**Protein abundance in wild-type Saccharomyces cerevisiae cells treated with solvent (1 to 321 of 2573)**

Wild-type baker's yeast, grown alongside a tafazzin-deficient yeast model of Barth syndrome, was exposed to the drug solvent alone and its whole-cell proteome measured. In the study these cells are the healthy reference for the Barth model, in which ebselen, an organoselenium compound, improved respiration-dependent growth.

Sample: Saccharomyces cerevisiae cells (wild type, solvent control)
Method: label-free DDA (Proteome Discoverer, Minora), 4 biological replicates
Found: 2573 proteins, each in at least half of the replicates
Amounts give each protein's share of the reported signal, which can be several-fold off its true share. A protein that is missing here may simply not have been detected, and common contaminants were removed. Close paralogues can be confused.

| gene | protein id | protein name | share (%) |
| --- | --- | --- | --- |
| TEF1 | P02994 | Elongation factor 1-alpha | 4.2 |
| PGK1 | P00560 | Phosphoglycerate kinase | 3.4 |
| CDC19 | P00549 | Pyruvate kinase 1 | 2.1 |
| PDC1 | P06169 | Pyruvate decarboxylase isozyme 1 | 1.8 |
| ATP1 | P07251 | ATP synthase subunit alpha, mitochondrial | 1.3 |
| ARA1 | P38115 | D-arabinose dehydrogenase [NAD(P)+] heavy chain | 1.2 |
| HSP26 | P15992 | Heat shock protein 26 | 1.1 |
| POR1 | P04840 | Non-selective voltage-gated ion channel 1 | 1.1 |
| ADH1 | P00330 | Alcohol dehydrogenase 1 | 1 |
| EFT1 | P32324 | Elongation factor 2 | 1 |
| PCK1 | P10963 | Phosphoenolpyruvate carboxykinase (ATP) | 0.95 |
| HSP60 | P19882 | Heat shock protein 60, mitochondrial | 0.94 |
| HSP104 | P31539 | Heat shock protein 104 | 0.92 |
| ALD4 | P46367 | Potassium-activated aldehyde dehydrogenase, mitochondrial | 0.88 |
| ACO1 | P19414 | Aconitate hydratase, mitochondrial | 0.83 |
| ENO1 | P00924 | Enolase 1 | 0.77 |
| FBA1 | P14540 | Fructose-bisphosphate aldolase | 0.75 |
| SSA1 | P10591 | Heat shock protein SSA1 | 0.75 |
| GPM1 | P00950 | Phosphoglycerate mutase 1 | 0.74 |
| TDH1 | P00360 | Glyceraldehyde-3-phosphate dehydrogenase 1 | 0.7 |
| ENO2 | P00925 | Enolase 2 | 0.68 |
| ACS1 | Q01574 | Acetyl-coenzyme A synthetase 1 | 0.67 |
| TDH3 | P00359 | Glyceraldehyde-3-phosphate dehydrogenase 3 | 0.67 |
| MLS1 | P30952 | Malate synthase 1 | 0.67 |
| ACT1 | P60010 | Actin | 0.62 |
| ATP2 | P00830 | ATP synthase subunit beta, mitochondrial | 0.6 |
| ICL1 | P28240 | Isocitrate lyase | 0.59 |
| ALD6 | P54115 | Magnesium-activated aldehyde dehydrogenase, cytosolic | 0.55 |
| CIT1 | P00890 | Citrate synthase, mitochondrial | 0.53 |
| TPI1 | P00942 | Triosephosphate isomerase | 0.52 |
| URA2 | P07259 | Multifunctional protein URA2 | 0.51 |
| SSC1 | P0CS90 | Import motor subunit, mitochondrial | 0.51 |
| CAM1 | P29547 | Elongation factor 1-gamma 1 | 0.5 |
| PET9 | P18239 | ADP,ATP carrier protein 2 | 0.44 |
| ACC1 | Q00955 | Acetyl-CoA carboxylase | 0.42 |
| PGI1 | P12709 | Glucose-6-phosphate isomerase | 0.42 |
| OM45 | P16547 | Mitochondrial outer membrane protein OM45 | 0.41 |
| SOD1 | P00445 | Superoxide dismutase [Cu-Zn] | 0.4 |
| RPS4A | P0CX35 | Small ribosomal subunit protein eS4A | 0.39 |
| GLK1 | P17709 | Glucokinase-1 | 0.38 |
| QCR2 | P07257 | Cytochrome b-c1 complex subunit 2, mitochondrial | 0.38 |
| ACH1 | P32316 | Acetyl-CoA hydrolase | 0.38 |
| RPL3 | P14126 | Large ribosomal subunit protein uL3 | 0.36 |
| TIF1 | P10081 | ATP-dependent RNA helicase eIF4A | 0.34 |
| RPS3 | P05750 | Small ribosomal subunit protein uS3 | 0.34 |
| ADH2 | P00331 | Alcohol dehydrogenase 2 | 0.34 |
| TAL1 | P15019 | Transaldolase | 0.33 |
| STI1 | P15705 | Heat shock protein STI1 | 0.33 |
| MET6 | P05694 | 5-methyltetrahydropteroyltriglutamate--homocysteine methyltransferase | 0.33 |
| FAS2 | P19097 | Fatty acid synthase subunit alpha | 0.33 |
| ILV5 | P06168 | Ketol-acid reductoisomerase, mitochondrial | 0.33 |
| RPL20B | P0CX24 | Large ribosomal subunit protein eL20B | 0.32 |
| GDH2 | P33327 | NAD-specific glutamate dehydrogenase | 0.32 |
| RPS18A | P0CX55 | Small ribosomal subunit protein uS13A | 0.32 |
| SSE1 | P32589 | Heat shock protein homolog SSE1 | 0.31 |
| YHR020W | P38708 | Putative proline--tRNA ligase YHR020W | 0.3 |
| RPL19B | P0CX83 | Large ribosomal subunit protein eL19 | 0.3 |
| RPP0 | P05317 | Large ribosomal subunit protein uL10 | 0.3 |
| FAS1 | P07149 | Fatty acid synthase subunit beta | 0.3 |
| COR1 | P07256 | Cytochrome b-c1 complex subunit 1, mitochondrial | 0.3 |
| CTF4 | Q01454 | DNA polymerase alpha-binding protein | 0.29 |
| KAR2 | P16474 | Endoplasmic reticulum chaperone BiP | 0.29 |
| RPS16B | P0CX52 | Small ribosomal subunit protein uS9B | 0.29 |
| VMA1 | P17255 | V-type proton ATPase catalytic subunit A | 0.28 |
| RPS6B | P0CX38 | Small ribosomal subunit protein eS6B | 0.27 |
| TSA1 | P34760 | Peroxiredoxin TSA1 | 0.27 |
| SAC6 | P32599 | Fimbrin | 0.27 |
| GRS1 | P38088 | Glycine--tRNA ligase 1, mitochondrial | 0.27 |
| MDH1 | P17505 | Malate dehydrogenase, mitochondrial | 0.27 |
| IPP1 | P00817 | Inorganic pyrophosphatase | 0.27 |
| HBT1 | Q07653 | Protein HBT1 | 0.26 |
| DPS1 | P04802 | Aspartate--tRNA ligase, cytoplasmic | 0.26 |
| RPL2B | P0CX46 | Large ribosomal subunit protein uL2B | 0.26 |
| CPR1 | P14832 | Peptidyl-prolyl cis-trans isomerase | 0.25 |
| RPL18A | P0CX49 | Large ribosomal subunit protein eL18A | 0.25 |
| KGD1 | P20967 | 2-oxoglutarate dehydrogenase, mitochondrial | 0.25 |
| IDP2 | P41939 | Isocitrate dehydrogenase [NADP] cytoplasmic | 0.25 |
| RPS13 | P05756 | Small ribosomal subunit protein uS15 | 0.25 |
| PFK2 | P16862 | ATP-dependent 6-phosphofructokinase subunit beta | 0.24 |
| MDH2 | P22133 | Malate dehydrogenase, cytoplasmic | 0.24 |
| PIL1 | P53252 | Sphingolipid long chain base-responsive protein PIL1 | 0.24 |
| RPL13B | P40212 | Large ribosomal subunit protein eL13B | 0.24 |
| RPS11B | P0CX48 | Small ribosomal subunit protein uS17B | 0.23 |
| LEU4 | P06208 | 2-isopropylmalate synthase | 0.23 |
| GUT2 | P32191 | Glycerol-3-phosphate dehydrogenase, mitochondrial | 0.23 |
| VMA5 | P31412 | V-type proton ATPase subunit C | 0.23 |
| PFK1 | P16861 | ATP-dependent 6-phosphofructokinase subunit alpha | 0.23 |
| NCP1 | P16603 | NADPH--cytochrome P450 reductase | 0.23 |
| RPL5 | P26321 | Large ribosomal subunit protein uL18 | 0.23 |
| LSP1 | Q12230 | Sphingolipid long chain base-responsive protein LSP1 | 0.23 |
| RPL27A | P0C2H6 | Large ribosomal subunit protein eL27A | 0.22 |
| RPL8A | P17076 | Large ribosomal subunit protein eL8A | 0.22 |
| SDH4 | P37298 | Succinate dehydrogenase [ubiquinone] cytochrome b small subunit, mitochondrial | 0.22 |
| HSC82 | P15108 | ATP-dependent molecular chaperone HSC82 | 0.22 |
| RPS8B | P0CX40 | Small ribosomal subunit protein eS8B | 0.22 |
| SEC14 | P24280 | SEC14 cytosolic factor | 0.21 |
| SAH1 | P39954 | Adenosylhomocysteinase | 0.21 |
| PSA1 | P41940 | Mannose-1-phosphate guanyltransferase | 0.21 |
| TKL1 | P23254 | Transketolase 1 | 0.21 |
| UGP1 | P32861 | UTP--glucose-1-phosphate uridylyltransferase | 0.21 |
| RPS0B | P46654 | Small ribosomal subunit protein uS2B | 0.21 |
| ELP3 | Q02908 | Elongator complex protein 3 | 0.21 |
| RPS17B | P14127 | Small ribosomal subunit protein eS17B | 0.21 |
| AHP1 | P38013 | Peroxiredoxin AHP1 | 0.21 |
| SHM2 | P37291 | Serine hydroxymethyltransferase, cytosolic | 0.21 |
| LPD1 | P09624 | Dihydrolipoyl dehydrogenase, mitochondrial | 0.21 |
| RPL10 | P41805 | Large ribosomal subunit protein uL16 | 0.21 |
| IDH1 | P28834 | Isocitrate dehydrogenase [NAD] subunit 1, mitochondrial | 0.2 |
| PGM2 | P37012 | Phosphoglucomutase 2 | 0.19 |
| ATP5 | P09457 | ATP synthase subunit 5, mitochondrial | 0.19 |
| YEF3 | P16521 | Elongation factor 3A | 0.19 |
| PCS60 | P38137 | Oxalate--CoA ligase | 0.19 |
| NQM1 | P53228 | Transaldolase NQM1 | 0.19 |
| GUS1 | P46655 | Glutamate--tRNA ligase, cytoplasmic | 0.18 |
| RPS2 | P25443 | Small ribosomal subunit protein uS5 | 0.18 |
| MIR1 | P23641 | Mitochondrial phosphate carrier protein | 0.18 |
| BMH1 | P29311 | Protein BMH1 | 0.18 |
| RPL25 | P04456 | Large ribosomal subunit protein uL23 | 0.18 |
| RPL28 | P02406 | Large ribosomal subunit protein uL15 | 0.18 |
| FUM1 | P08417 | Fumarate hydratase, mitochondrial | 0.18 |
| SEC24 | P40482 | Protein transport protein SEC24 | 0.18 |
| RPL1A | P0CX43 | Large ribosomal subunit protein uL1A | 0.18 |
| PAB1 | P04147 | Polyadenylate-binding protein, cytoplasmic and nuclear | 0.17 |
| ASC1 | P38011 | Small ribosomal subunit protein RACK1 | 0.17 |
| RPS24A | P0CX31 | Small ribosomal subunit protein eS24A | 0.17 |
| RPS20 | P38701 | Small ribosomal subunit protein uS10 | 0.17 |
| GPD1 | Q00055 | Glycerol-3-phosphate dehydrogenase [NAD(+)] 1 | 0.17 |
| RPS5 | P26783 | Small ribosomal subunit protein uS7 | 0.16 |
| CDC48 | P25694 | Cell division control protein 48 | 0.16 |
| RPS19A | P07280 | Small ribosomal subunit protein eS19A | 0.16 |
| SSA3 | P09435 | Heat shock protein SSA3 | 0.16 |
| RPS31 | P05759 | Ubiquitin-ribosomal protein eS31 fusion protein | 0.16 |
| OLA1 | P38219 | Obg-like ATPase 1 | 0.16 |
| SFC1 | P33303 | Succinate/fumarate mitochondrial transporter | 0.15 |
| VMA2 | P16140 | V-type proton ATPase subunit B | 0.15 |
| RPL12A | P0CX53 | Large ribosomal subunit protein uL11A | 0.15 |
| RPL11B | Q3E757 | Large ribosomal subunit protein uL5B | 0.15 |
| EHT1 | P38295 | Medium-chain fatty acid ethyl ester synthase/esterase 2 | 0.15 |
| TYS1 | P36421 | Tyrosine--tRNA ligase, cytoplasmic | 0.15 |
| HSP78 | P33416 | Heat shock protein 78, mitochondrial | 0.14 |
| GRE3 | P38715 | NADPH-dependent aldose reductase GRE3 | 0.14 |
| SCP160 | P06105 | Protein SCP160 | 0.14 |
| YHB1 | P39676 | Flavohemoprotein | 0.14 |
| HOM6 | P31116 | Homoserine dehydrogenase | 0.14 |
| ARO9 | P38840 | Aromatic amino acid aminotransferase 2 | 0.14 |
| HYP2 | P23301 | Eukaryotic translation initiation factor 5A-1 | 0.14 |
| CYS4 | P32582 | Cystathionine beta-synthase | 0.14 |
| SDH1 | Q00711 | Succinate dehydrogenase [ubiquinone] flavoprotein subunit, mitochondrial | 0.13 |
| TKL2 | P33315 | Transketolase 2 | 0.13 |
| RTN1 | Q04947 | Reticulon-like protein 1 | 0.13 |
| YAT2 | P40017 | Carnitine O-acetyltransferase YAT2 | 0.13 |
| RPL35B | P0CX85 | Large ribosomal subunit protein uL29B | 0.13 |
| MRPS5 | P33759 | Small ribosomal subunit protein uS5m | 0.13 |
| HHF1 | P02309 | Histone H4 | 0.13 |
| YDL124W | Q07551 | NADPH-dependent alpha-keto amide reductase | 0.13 |
| TEF4 | P36008 | Elongation factor 1-gamma 2 | 0.13 |
| GPP2 | P40106 | Glycerol-1-phosphate phosphohydrolase 2 | 0.13 |
| LSC2 | P53312 | Succinate--CoA ligase [ADP-forming] subunit beta, mitochondrial | 0.12 |
| HOM2 | P13663 | Aspartate-semialdehyde dehydrogenase | 0.12 |
| RPS22B | Q3E7Y3 | Small ribosomal subunit protein uS8B | 0.12 |
| TSL1 | P38427 | Trehalose synthase complex regulatory subunit TSL1 | 0.12 |
| NIP1 | P32497 | Eukaryotic translation initiation factor 3 subunit C | 0.12 |
| GCY1 | P14065 | Glycerol 2-dehydrogenase (NADP(+)) | 0.12 |
| HSP82 | P02829 | ATP-dependent molecular chaperone HSP82 | 0.12 |
| LAT1 | P12695 | Dihydrolipoyllysine-residue acetyltransferase component of pyruvate dehydrogenase complex, mitochondrial | 0.12 |
| SSZ1 | P38788 | Ribosome-associated complex subunit SSZ1 | 0.12 |
| TIF5 | P38431 | Eukaryotic translation initiation factor 5 | 0.11 |
| TPS1 | Q00764 | Alpha,alpha-trehalose-phosphate synthase [UDP-forming] 56 kDa subunit | 0.11 |
| HXK2 | P04807 | Hexokinase-2 | 0.11 |
| MET17 | P06106 | Homocysteine/cysteine synthase | 0.11 |
| RPS26A | P39938 | Small ribosomal subunit protein eS26A | 0.11 |
| AHA1 | Q12449 | Hsp90 co-chaperone AHA1 | 0.11 |
| YNK1 | P36010 | Nucleoside diphosphate kinase | 0.11 |
| SSE2 | P32590 | Heat shock protein homolog SSE2 | 0.11 |
| PRX1 | P34227 | Peroxiredoxin PRX1, mitochondrial | 0.11 |
| UBA1 | P22515 | Ubiquitin-activating enzyme E1 1 | 0.11 |
| VAS1 | P07806 | Valine--tRNA ligase, mitochondrial | 0.11 |
| YDR341C | Q05506 | Arginine--tRNA ligase, cytoplasmic | 0.11 |
| ATP4 | P05626 | ATP synthase subunit 4, mitochondrial | 0.11 |
| CHC1 | P22137 | Clathrin heavy chain | 0.11 |
| HXK1 | P04806 | Hexokinase-1 | 0.11 |
| RPL32 | P38061 | Large ribosomal subunit protein eL32 | 0.11 |
| ERG10 | P41338 | Acetyl-CoA acetyltransferase | 0.11 |
| CPR6 | P53691 | Peptidyl-prolyl cis-trans isomerase CPR6 | 0.11 |
| RPS15 | Q01855 | Small ribosomal subunit protein uS19 | 0.11 |
| RPS1B | P23248 | Small ribosomal subunit protein eS1B | 0.11 |
| RPA190 | P10964 | DNA-directed RNA polymerase I subunit RPA190 | 0.1 |
| VPS1 | P21576 | Vacuolar protein sorting-associated protein 1 | 0.1 |
| ARO10 | Q06408 | Transaminated amino acid decarboxylase | 0.1 |
| RPL16B | P26785 | Large ribosomal subunit protein uL13B | 0.1 |
| VMA4 | P22203 | V-type proton ATPase subunit E | 0.1 |
| ERG20 | P08524 | Farnesyl pyrophosphate synthase | 0.1 |
| TOM70 | P07213 | Mitochondrial import receptor subunit TOM70 | 0.1 |
| LHP1 | P33399 | La protein homolog | 0.1 |
| BXI1 | P48558 | Bax inhibitor 1 | 0.1 |
| ADK1 | P07170 | Adenylate kinase | 0.1 |
| RLI1 | Q03195 | Translation initiation factor RLI1 | 0.1 |
| YPR127W | Q06494 | Putative pyridoxal reductase | 0.1 |
| DAK1 | P54838 | Dihydroxyacetone kinase 1 | 0.1 |
| TMA19 | P35691 | Translationally-controlled tumor protein homolog | 0.099 |
| HGH1 | P48362 | Protein HGH1 | 0.098 |
| FBP1 | P09201 | Fructose-1,6-bisphosphatase | 0.098 |
| RPS1A | P33442 | Small ribosomal subunit protein eS1A | 0.097 |
| RTN2 | Q12443 | Reticulon-like protein 2 | 0.097 |
| KGD2 | P19262 | Dihydrolipoyllysine-residue succinyltransferase component of 2-oxoglutarate dehydrogenase complex, mitochondrial | 0.096 |
| NDI1 | P32340 | Rotenone-insensitive NADH-ubiquinone oxidoreductase, mitochondrial | 0.096 |
| ERG13 | P54839 | Hydroxymethylglutaryl-CoA synthase | 0.096 |
| PUS4 | P48567 | tRNA pseudouridine synthase 4 | 0.096 |
| FOX2 | Q02207 | Peroxisomal hydratase-dehydrogenase-epimerase | 0.096 |
| ABP1 | P15891 | Actin-binding protein | 0.096 |
| GLT1 | Q12680 | Glutamate synthase [NADH] | 0.095 |
| HTB1 | P02293 | Histone H2B.1 | 0.095 |
| LEU1 | P07264 | 3-isopropylmalate dehydratase | 0.095 |
| YDJ1 | P25491 | Mitochondrial protein import protein MAS5 | 0.094 |
| GVP36 | P40531 | Protein GVP36 | 0.094 |
| RVB1 | Q03940 | RuvB-like protein 1 | 0.093 |
| ADH3 | P07246 | Alcohol dehydrogenase 3, mitochondrial | 0.093 |
| PDH1 | Q12428 | Probable 2-methylcitrate dehydratase | 0.093 |
| ATP3 | P38077 | ATP synthase subunit gamma, mitochondrial | 0.093 |
| ARC1 | P46672 | tRNA-aminoacylation cofactor ARC1 | 0.092 |
| RPN10 | P38886 | 26S proteasome regulatory subunit RPN10 | 0.092 |
| CYB2 | P00175 | L-lactate dehydrogenase (cytochrome) | 0.092 |
| PDA1 | P16387 | Pyruvate dehydrogenase E1 component subunit alpha, mitochondrial | 0.092 |
| MBF1 | O14467 | Multiprotein-bridging factor 1 | 0.091 |
| AAT2 | P23542 | Aspartate aminotransferase, cytoplasmic | 0.09 |
| VPH1 | P32563 | V-type proton ATPase subunit a, vacuolar isoform | 0.089 |
| BCY1 | P07278 | cAMP-dependent protein kinase regulatory subunit | 0.088 |
| BGL2 | P15703 | Glucan 1,3-beta-glucosidase | 0.088 |
| NCE102 | Q12207 | Non-classical export protein 2 | 0.087 |
| YRA1 | Q12159 | RNA annealing protein YRA1 | 0.087 |
| COX15 | P40086 | Heme A synthase COX15 | 0.087 |
| SDH2 | P21801 | Succinate dehydrogenase [ubiquinone] iron-sulfur subunit, mitochondrial | 0.086 |
| CDC60 | P26637 | Leucine--tRNA ligase, cytoplasmic | 0.086 |
| LSC1 | P53598 | Succinate--CoA ligase [ADP-forming] subunit alpha, mitochondrial | 0.086 |
| CAR2 | P07991 | Ornithine aminotransferase | 0.086 |
| MSC1 | Q03104 | Meiotic sister chromatid recombination protein 1 | 0.085 |
| ATP10 | P18496 | Mitochondrial ATPase complex subunit ATP10 | 0.085 |
| RPG1 | P38249 | Eukaryotic translation initiation factor 3 subunit A | 0.084 |
| SPT5 | P27692 | Transcription elongation factor SPT5 | 0.084 |
| ARG4 | P04076 | Argininosuccinate lyase | 0.084 |
| BFR1 | P38934 | Nuclear segregation protein BFR1 | 0.084 |
| ALA1 | P40825 | Alanine--tRNA ligase, mitochondrial | 0.084 |
| TPS2 | P31688 | Trehalose-phosphatase | 0.084 |
| RPB3 | P16370 | DNA-directed RNA polymerase II subunit RPB3 | 0.084 |
| THR4 | P16120 | Threonine synthase | 0.083 |
| IDH2 | P28241 | Isocitrate dehydrogenase [NAD] subunit 2, mitochondrial | 0.083 |
| APE2 | P32454 | Aminopeptidase 2, mitochondrial | 0.083 |
| TUF1 | P02992 | Elongation factor Tu, mitochondrial | 0.082 |
| DUG1 | P43616 | Cys-Gly metallodipeptidase DUG1 | 0.082 |
| MMF1 | P40185 | Protein MMF1, mitochondrial | 0.082 |
| MDH3 | P32419 | Malate dehydrogenase, peroxisomal | 0.081 |
| HXT5 | P38695 | Probable glucose transporter HXT5 | 0.081 |
| PRB1 | P09232 | Cerevisin | 0.08 |
| FPR1 | P20081 | FK506-binding protein 1 | 0.08 |
| ACS2 | P52910 | Acetyl-coenzyme A synthetase 2 | 0.08 |
| FRS1 | P15624 | Phenylalanine--tRNA ligase beta subunit | 0.08 |
| STM1 | P39015 | Suppressor protein STM1 | 0.079 |
| MCR1 | P36060 | NADH-cytochrome b5 reductase 2 | 0.079 |
| ILS1 | P09436 | Isoleucine--tRNA ligase, cytoplasmic | 0.078 |
| RNR2 | P09938 | Ribonucleoside-diphosphate reductase small chain 1 | 0.078 |
| GAD1 | Q04792 | Glutamate decarboxylase | 0.078 |
| ZWF1 | P11412 | Glucose-6-phosphate 1-dehydrogenase | 0.078 |
| NDE1 | P40215 | External NADH-ubiquinone oxidoreductase 1, mitochondrial | 0.078 |
| RPN6 | Q12377 | 26S proteasome regulatory subunit RPN6 | 0.078 |
| SES1 | P07284 | Serine--tRNA ligase, cytoplasmic | 0.078 |
| TDH2 | P00358 | Glyceraldehyde-3-phosphate dehydrogenase 2 | 0.078 |
| AIM9 | P40053 | Altered inheritance of mitochondria protein 9, mitochondrial | 0.078 |
| PUT2 | P07275 | Delta-1-pyrroline-5-carboxylate dehydrogenase, mitochondrial | 0.077 |
| RPS27B | P38711 | Small ribosomal subunit protein eS27B | 0.077 |
| CKA2 | P19454 | Casein kinase II subunit alpha' | 0.077 |
| THS1 | P04801 | Threonine--tRNA ligase, cytoplasmic | 0.077 |
| COQ8 | P27697 | Atypical kinase COQ8, mitochondrial | 0.075 |
| SSB1 | P11484 | Ribosome-associated molecular chaperone SSB1 | 0.075 |
| UGA1 | P17649 | 4-aminobutyrate aminotransferase | 0.075 |
| CTA1 | P15202 | Peroxisomal catalase A | 0.074 |
| CLU1 | Q03690 | Clustered mitochondria protein 1 | 0.074 |
| UTP9 | P38882 | U3 small nucleolar RNA-associated protein 9 | 0.074 |
| SIS1 | P25294 | Protein SIS1 | 0.074 |
| RPL34B | P40525 | Large ribosomal subunit protein eL34B | 0.073 |
| GLN4 | P13188 | Glutamine--tRNA ligase | 0.073 |
| RPL23A | P0CX41 | Large ribosomal subunit protein uL14A | 0.073 |
| HBN1 | Q96VH4 | Putative nitroreductase HBN1 | 0.072 |
| MRP13 | P12686 | Small ribosomal subunit protein mS27 | 0.072 |
| ILV2 | P07342 | Acetolactate synthase catalytic subunit, mitochondrial | 0.071 |
| RPS25A | Q3E792 | Small ribosomal subunit protein eS25A | 0.071 |
| HSP10 | P38910 | 10 kDa heat shock protein, mitochondrial | 0.07 |
| ADE57 | P07244 | Bifunctional purine biosynthetic protein ADE5,7 | 0.07 |
| ARG7 | Q04728 | Arginine biosynthesis bifunctional protein ArgJ, mitochondrial | 0.07 |
| ADE3 | P07245 | C-1-tetrahydrofolate synthase, cytoplasmic | 0.07 |
| GLC3 | P32775 | 1,4-alpha-glucan-branching enzyme | 0.07 |
| RNR4 | P49723 | Ribonucleoside-diphosphate reductase small chain 2 | 0.069 |
| PET10 | P36139 | Protein PET10 | 0.069 |
| DED81 | P38707 | Asparagine--tRNA ligase, cytoplasmic | 0.068 |
| SSA2 | P10592 | Heat shock protein SSA2 | 0.068 |
| PRT1 | P06103 | Eukaryotic translation initiation factor 3 subunit B | 0.068 |
| EIS1 | Q05050 | Eisosome protein 1 | 0.067 |
| ARB1 | P40024 | ABC transporter ATP-binding protein ARB1 | 0.067 |
| SSA4 | P22202 | Heat shock protein SSA4 | 0.067 |
| GND2 | P53319 | 6-phosphogluconate dehydrogenase, decarboxylating 2 | 0.067 |
| AMS1 | P22855 | Alpha-mannosidase | 0.067 |
| GND1 | P38720 | 6-phosphogluconate dehydrogenase, decarboxylating 1 | 0.066 |
| ETR1 | P38071 | Enoyl-[acyl-carrier-protein] reductase, mitochondrial | 0.066 |
| YAT1 | P80235 | Putative mitochondrial carnitine O-acetyltransferase | 0.066 |
| SUI2 | P20459 | Eukaryotic translation initiation factor 2 subunit alpha | 0.065 |
| PDI1 | P17967 | Protein disulfide-isomerase | 0.065 |
| ECM33 | P38248 | Cell wall protein ECM33 | 0.065 |
| CTT1 | P06115 | Catalase T | 0.065 |
| RTG2 | P32608 | Retrograde regulation protein 2 | 0.065 |
| VMA13 | P41807 | V-type proton ATPase subunit H | 0.064 |
| CPS1 | P27614 | Carboxypeptidase S | 0.064 |
| FAA1 | P30624 | Long-chain-fatty-acid--CoA ligase 1 | 0.064 |
| PST2 | Q12335 | Protoplast secreted protein 2 | 0.063 |
| GLC7 | P32598 | Serine/threonine-protein phosphatase PP1-2 | 0.063 |
| SYP1 | P25623 | Suppressor of yeast profilin deletion | 0.063 |
| ADH5 | P38113 | Alcohol dehydrogenase 5 | 0.062 |
| GPH1 | P06738 | Glycogen phosphorylase | 0.062 |
| PNC1 | P53184 | Nicotinamidase | 0.061 |
| BMH2 | P34730 | Protein BMH2 | 0.061 |
| PDB1 | P32473 | Pyruvate dehydrogenase E1 component subunit beta, mitochondrial | 0.061 |
| DCP2 | P53550 | m7GpppN-mRNA hydrolase | 0.061 |
| KAP123 | P40069 | Importin subunit beta-4 | 0.06 |

Glycolytic enzymes and translation elongation factors lead the list. Enzymes of gluconeogenesis and the glyoxylate cycle (PCK1, ICL1, MLS1, ACS1) and the stress chaperones HSP26 and HSP104 also rank high, which points to cells growing on non-fermentable carbon or nearing stationary phase.